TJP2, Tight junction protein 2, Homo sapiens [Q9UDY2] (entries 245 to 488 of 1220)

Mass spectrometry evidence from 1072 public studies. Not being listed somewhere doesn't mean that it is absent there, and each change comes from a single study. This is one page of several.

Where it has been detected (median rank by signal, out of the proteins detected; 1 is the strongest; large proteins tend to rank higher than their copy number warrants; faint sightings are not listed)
- SW48 cells; #1000 of 3400 (1 study)
- RT-112 cells; #890 of 2600 (2 studies, 440 to 1300)
- cerebellar cortex; #680 of 1500 (1 study)
- tear fluid; #910 of 2700 (6 studies, 390 to 1100)
- heart left ventricle; #1300 of 5500 (3 studies, 520 to 2100)
- A431/CCKBR cells; #1000 of 3500 (1 study)
- MD55A3 cells; #1500 of 7700 (1 study)
- ES-2 cells; #1200 of 4800 (1 study)
- iPSC-derived myoblasts; #1300 of 5700 (1 study)
- embryo; #610 of 1200 (1 study)
- PEO1 cells; #1400 of 6300 (1 study)
- OCI-Ly1 cells; #1600 of 7900 (1 study)
- Purkinje cells; #1000 of 3400 (1 study)
- ECRF24 cells; #1000 of 3300 (1 study)
- SW620 cells; #1300 of 5000 (6 studies, 550 to 2000)
- HPNE cells; #1300 of 4900 (1 study)
- lung; #1000 of 3100 (7 studies, 550 to 1400)
- U2OS cells; #1300 of 5200 (18 studies, middle half 1000 to 1800)
- ovarian tumor; #1600 of 7300 (3 studies, 1300 to 1800)
- K029A cells; #1500 of 6600 (1 study)
- carotid atherosclerotic plaque; #1200 of 4400 (1 study)
- Hs 766T cells; #900 of 2400 (2 studies, 770 to 1000)
- HFFF-TERT fibroblasts; #1500 of 6900 (2 studies, 1200 to 1900)
- COR-L24 cells; #1700 of 8500 (1 study)
- hTERT RPE-1 cells; #1600 of 7100 (3 studies, 800 to 2200)
- NB1 cells; #1700 of 8300 (2 studies, 590 to 2800)
- glioblastoma tumor; #1000 of 3100 (1 study)
- infrarenal aorta; #890 of 2300 (1 study)
- BT-20 cells; #1400 of 6000 (2 studies, 830 to 2100)
- KM12SM cells; #1500 of 6700 (1 study)
- induced hepatocytes; #1400 of 5900 (1 study)
- UPMD2 cells; #1100 of 3200 (1 study)
- Huh1 cells; #1400 of 5900 (2 studies, 630 to 2200)
- C-28/I2 cells; #1200 of 3800 (1 study)
- exocrine pancreas parenchyma; #930 of 2500 (1 study)
- pelvis; #1400 of 5400 (1 study)
- WPMY-1 cells; #1100 of 3100 (1 study)
- HUVEC-CS cells; #1500 of 5900 (1 study)
- glioblastoma cells; #1600 of 6800 (4 studies, 550 to 3000)
- sperm; #1400 of 5000 (3 studies, 560 to 2100)
- Mast97 cells; #1800 of 8700 (1 study)
- colon cancer cells; #1500 of 6100 (1 study)
- MRC-5 cells; #1200 of 3500 (1 study)
- intermediate monocytes; #1200 of 4100 (1 study)
- colorectal adenoma; #1400 of 5200 (2 studies, 1300 to 1500)
- HFFF-TERT fibroblasts (Homo sapiens with Vaccinia virus); #1600 of 6900 (2 studies, 1400 to 1900)
- prefrontal cortex; #1800 of 8500 (1 study)
- patient-derived tumoroids; #1600 of 6600 (1 study)
- neuroblastoma cells; #1200 of 3800 (1 study)
- premotor cortex; #1200 of 3700 (1 study)
- pancreas; #1600 of 6200 (3 studies, 1100 to 2200)
- HGEK-16 gingival keratinocytes (Homo sapiens with Aggregatibacter actinomycetemcomitans); #1200 of 3300 (1 study)
- HSC-6 cells; #1100 of 3200 (1 study)
- AC16 cells; #1600 of 6500 (2 studies, 1400 to 1800)
- hepatocytes; #1200 of 3500 (7 studies, 890 to 1900)
- SKOV3-IP1 cells; #1600 of 6300 (1 study)
- HFFF-TERT fibroblasts (Homo sapiens with human cytomegalovirus); #1600 of 5800 (1 study)
- T24 cells; #1300 of 4400 (4 studies, 750 to 2600)
- cancer-associated fibroblasts; #1700 of 6700 (2 studies, 620 to 2700)
- RCC4 cells; #1600 of 6300 (1 study)
- nasal secretions; #770 of 1400 (1 study)
- dental pulp stem cells; #1400 of 4400 (1 study)
- BEAS-2B cells; #1500 of 5100 (2 studies, 1300 to 1700)
- pancreatic stellate cells; #1300 of 4200 (1 study)
- PNT1A cells; #1500 of 5300 (1 study)
- HCA2 fibroblasts; #920 of 2000 (1 study)
- OVCAR-8 cells; #1700 of 6300 (2 studies, 560 to 2700)
- Ewing sarcoma cells; #1800 of 7300 (1 study)
- prostate cancer organoids; #1800 of 7100 (1 study)
- pancreatic ductal adenocarcinoma xenograft (Homo sapiens with Mus musculus); #1100 of 2800 (1 study)
- Caki-1 cells; #1200 of 3400 (1 study)
- NCI-H660 cells; #2000 of 9500 (1 study)
- ovarian carcinoma; #1400 of 4400 (1 study)
- Ishikawa cells; #1500 of 5400 (2 studies, 620 to 2500)
- SUM159PT cells; #1600 of 5600 (5 studies, 870 to 3600)
- LNCaP AI cells; #1700 of 6700 (1 study)
- pancreatic islets; #1500 of 5200 (2 studies, 1200 to 1900)
- SeAx cells; #1200 of 3500 (1 study)
- blood serum; #780 of 1300 (1 study)
- exocrine pancreas; #1600 of 5800 (2 studies, 1400 to 1900)
- NLF cells; #1300 of 3600 (1 study)
- urine; #1000 of 2300 (1 study)
- trigeminal ganglion; #1000 of 2300 (1 study)
- ocular surface; #860 of 1600 (1 study)
- ileal surface epithelium; #700 of 1100 (1 study)
- BxPC-3 cells; #1200 of 3300 (3 studies, 980 to 1200)
- Caco-2 cells; #1600 of 5200 (5 studies, 810 to 3400)
- HGEK-16 gingival keratinocytes; #1200 of 3100 (1 study)
- SCC-25 cells; #1200 of 3300 (1 study)
- iPSC-derived astrocytes (Homo sapiens with JC polyomavirus); #1900 of 7600 (1 study)
- HMC3 cells; #2000 of 8100 (2 studies, 1700 to 2200)
- liver metastasis; #1800 of 7000 (1 study)
- jejunal enterocytes; #1700 of 6200 (1 study)
- mural thrombus; #910 of 1700 (1 study)
- intrahepatic cholangiocarcinoma cell lines; #1100 of 2700 (1 study)
- SK-N-SH cells (Homo sapiens with Severe acute respiratory syndrome coronavirus 2); #1500 of 4600 (1 study)
- SCaBER cells; #1600 of 5400 (1 study)
- breast cell lines; #1100 of 2300 (1 study)
- HFF-1 cells (Homo sapiens with Human betaherpesvirus 5); #1600 of 5100 (1 study)
- Flp-In T-REx 293 cells; #2000 of 8300 (1 study)
- jejunal enteroids; #1800 of 6700 (1 study)
- motor cortex; #1200 of 3000 (1 study)
- 2102Ep cells; #1300 of 3200 (1 study)
- air-liquid interface bronchial epithelial cultures (Homo sapiens with Rhinovirus C); #980 of 1900 (1 study)
- LS174T cells; #1500 of 4700 (2 studies, 1200 to 1800)
- MCF-7 cells; #1700 of 5600 (24 studies, middle half 1400 to 2300)
- epithelium overlying fibroblastic foci; #1100 of 2500 (1 study)
- skin organoid epidermis; #1900 of 7100 (1 study)
- ileum; #1400 of 3500 (1 study)
- fibroblasts (Homo sapiens with human cytomegalovirus); #1900 of 6600 (1 study)
- bone marrow mesenchymal stem cells; #1700 of 5500 (2 studies, 730 to 2700)
- HGEK-16 gingival keratinocytes (Homo sapiens with Aggregatibacter aphrophilus); #1300 of 3300 (1 study)
- SK-MEL-147 cells; #2100 of 8000 (1 study)
- liver microtissues; #840 of 1300 (1 study)
- cerebral organoids; #1800 of 5700 (4 studies, 1100 to 3000)
- kidney; #1400 of 3600 (6 studies, 880 to 1900)
- pancreatic tumor; #1700 of 5100 (2 studies, 1600 to 1700)
- prostate cancer cells; #2100 of 8400 (2 studies, 1800 to 2500)
- primary hepatocytes; #1700 of 4900 (3 studies, 1100 to 1800)
- subcutaneous adipose tissue; #1600 of 4800 (2 studies, 1500 to 1800)
- OVCAR-3 cells; #2000 of 7300 (3 studies, 1300 to 2700)
- UPMM3 cells; #1300 of 3200 (1 study)
- breast tumor; #1600 of 4600 (5 studies, 250 to 2700)
- PC-3 cells; #2000 of 6600 (8 studies, middle half 1300 to 2100)
- HGEK-16 gingival keratinocytes (Homo sapiens with Aggregatibacter aphrophilus with Aggregatibacter actinomycetemcomitans); #1400 of 3300 (1 study)
- middle temporal gyrus; #1400 of 3200 (1 study)
- right atrium; #1800 of 5200 (2 studies, 1400 to 2100)
- intestine; #1200 of 2400 (2 studies, 940 to 1400)
- liver; #1700 of 4700 (20 studies, middle half 1500 to 1900)
- colon mucosa; #1500 of 3700 (4 studies, 1000 to 1900)
- neural stem cells; #2200 of 8400 (2 studies, 1900 to 2500)
- soleus muscle; #1900 of 5800 (1 study)
- alveolar type 2 epithelial cells; #1200 of 2600 (1 study)
- A549-ACE2 cells (Homo sapiens with Severe acute respiratory syndrome-related coronavirus); #1800 of 5700 (1 study)
- pleura; #1800 of 5500 (1 study)
- epidermal keratinocytes; #1400 of 3400 (2 studies, 680 to 2200)
- IMR-90 cells; #2100 of 7500 (1 study)
- bone marrow stromal stem cells; #1500 of 3700 (1 study)
- urothelial tumor cells; #1500 of 3700 (1 study)
- small airway; #1300 of 2600 (1 study)
- bladder cancer cell lines; #1700 of 4900 (1 study)
- jejunal mucosa; #2000 of 6400 (1 study)
- MCF7-TR cells; #1400 of 3100 (1 study)
- hepatocyte spheroids; #1400 of 3200 (3 studies, 1300 to 1900)
- colon; #1700 of 4400 (5 studies, 370 to 2400)
- retinal pigment epithelium; #2100 of 7100 (1 study)
- A375 cells; #2000 of 6000 (12 studies, middle half 1500 to 2700)
- brain; #1700 of 4500 (4 studies, 560 to 2300)
- Panc-1 cells; #2000 of 6200 (6 studies, 790 to 2700)
- Huh-7 Lunet cells; #1300 of 2700 (1 study)
- iPSC-derived cardiac cells; #2100 of 6800 (1 study)
- pancreatic stroma; #1200 of 2000 (1 study)
- lung airway cells; #1000 of 1500 (1 study)
- iPSC-derived cardiomyocytes; #2000 of 6100 (6 studies, 1600 to 2900)
- HepaRG cells; #1200 of 2200 (1 study)
- colorectal tumor; #1700 of 4000 (5 studies, 1200 to 2500)
- MKL-1 cells (Homo sapiens with Merkel cell polyomavirus); #1600 of 3900 (1 study)
- HFF-1 cells; #1800 of 4700 (4 studies, 1500 to 2000)
- 786-O cells; #1200 of 2200 (1 study)
- left atrium; #1900 of 5300 (1 study)
- stem cell-derived islets; #1800 of 4700 (1 study)
- LPS141 cells; #2200 of 6600 (1 study)
- HFF-1 cells (Homo sapiens with Monkeypox virus); #1500 of 3000 (1 study)
- sensorimotor cortex; #1500 of 3200 (1 study)
- interventricular septum; #2000 of 5400 (1 study)
- Flp-In 293 cells; #2300 of 7700 (1 study)
- A549 cells (Homo sapiens with Severe acute respiratory syndrome coronavirus 2); #2100 of 6000 (2 studies, 2000 to 2200)
- hepatic stellate cells; #2200 of 6400 (1 study)
- CD34+ hematopoietic stem/progenitor cells; #2300 of 7000 (1 study)
- LOUCY cells; #1600 of 3600 (1 study)
- mesenchymal stem cells; #2200 of 6900 (2 studies, 1400 to 3100)
- mitral valve; #1500 of 3000 (1 study)
- heart; #1800 of 4200 (1 study)
- Burkitt lymphoma tumor; #1900 of 4900 (1 study)
- high-grade glioma; #1600 of 3500 (2 studies, 1500 to 1700)
- skeletal muscle; #1900 of 4600 (2 studies, 1600 to 2100)
- pancreatic cancer cells; #2200 of 6300 (1 study)
- urinary bladder; #1900 of 4600 (1 study)
- meninges; #1500 of 3100 (1 study)
- TT cells; #2500 of 8100 (1 study)
- cardiac microtissue; #1600 of 3300 (1 study)
- carotid artery; #1300 of 2200 (1 study)
- KCNR cells; #2600 of 8700 (1 study)
- A375R cells; #2100 of 5600 (1 study)
- synovial fibroblasts; #2100 of 6000 (1 study)
- thrombus; #1300 of 2300 (1 study)
- DKFZ-BT66 cells; #2100 of 5700 (1 study)
- amniotic fluid cells; #1400 of 2700 (1 study)
- glomerulus; #1200 of 1900 (3 studies, 780 to 1300)
- LN-18 cells; #1300 of 2300 (1 study)
- UPMM2 cells; #1500 of 3000 (1 study)
- tumor pericytes; #2100 of 5600 (1 study)
- RPE1 cells; #1700 of 3800 (4 studies, 880 to 2300)
- thyroid gland; #1800 of 4100 (2 studies, 1700 to 2000)
- SH-SY5Y cells; #2400 of 7300 (10 studies, middle half 2200 to 3300)
- melanoma; #2400 of 7400 (2 studies, 2400 to 2500)
- olfactory neuroepithelial cells; #1500 of 2900 (1 study)
- adipocytes; #1700 of 3700 (2 studies, 1400 to 2100)
- differentiated neural progenitor cells; #2200 of 5900 (1 study)
- uterine fluid; #1400 of 2400 (1 study)
- femoral artery; #1700 of 3600 (1 study)
- C3A cells; #1700 of 3400 (1 study)
- meningioma; #1300 of 2100 (1 study)
- breast; #2300 of 6600 (2 studies, 950 to 3700)
- ReN-derived astrocytes; #1400 of 2300 (1 study)
- HAP1 cells; #2400 of 7100 (11 studies, middle half 1900 to 2800)
- WaGa cells (Homo sapiens with Merkel cell polyomavirus); #1900 of 4200 (1 study)
- NIH:OVCAR-3 cells; #2000 of 4900 (1 study)
- H4 neuroglioma cells; #1700 of 3500 (1 study)
- MDA-MB-415 cells; #1900 of 4000 (1 study)
- amnion; #1300 of 2100 (1 study)
- placental villi; #1700 of 3200 (1 study)
- PeTa cells; #1800 of 3700 (1 study)
- oral squamous cell carcinoma; #2000 of 4600 (1 study)
- SCC13 cells; #1900 of 4400 (1 study)
- SEM cells; #2700 of 8100 (1 study)
- glioma stem cells; #2500 of 7000 (3 studies, 2300 to 6900)
- BLM cells; #2600 of 7700 (1 study)
- trophectoderm stem cells; #1600 of 3000 (1 study)
- SK-N-SH cells (Homo sapiens with Japanese encephalitis virus); #1700 of 3200 (1 study)
- SK-N-SH cells (Homo sapiens with West Nile virus); #1700 of 3200 (1 study)
- myocardium; #1600 of 2800 (1 study)
- HEK293T cells; #2400 of 6200 (31 studies, middle half 1600 to 2900)
- VCaP cells; #2500 of 7100 (1 study)
- DAOY cells; #2300 of 5900 (2 studies, 1500 to 3200)
- HCT-15 cells; #2300 of 5900 (2 studies, 1300 to 3300)
- HK-2 cells (Homo sapiens with Severe acute respiratory syndrome coronavirus 2); #2000 of 4300 (1 study)
- gingival crevicular fluid (Homo sapiens with microbial community); #1500 of 2500 (1 study)
- cultured adipocytes; #2400 of 6000 (1 study)
- lung tumor; #2000 of 4100 (4 studies, 1200 to 3900)
- HCT116 cells; #2400 of 6000 (23 studies, middle half 2000 to 2700)
- HCC1937 cells; #2000 of 4100 (1 study)
- visceral adipose tissue; #1500 of 2500 (1 study)
- CaOV3 cells; #2200 of 5000 (1 study)
- medulla oblongata; #1700 of 2900 (1 study)
- WI-38 cells; #1600 of 2500 (1 study)
- astrocytes; #2000 of 4000 (2 studies, 800 to 3100)
- LN-229 cells; #1700 of 2900 (1 study)
- lymphoma cell lines; #3000 of 9100 (1 study)
- placental villi (Homo sapiens with Zika virus); #1800 of 3200 (1 study)
- lentoid bodies; #3000 of 8700 (1 study)
- HEK293 cells; #2600 of 6900 (35 studies, middle half 1700 to 3400)
- SK-N-SH cells; #1800 of 3300 (1 study)
- PC-3 and PC-3M cells; #1600 of 2600 (1 study)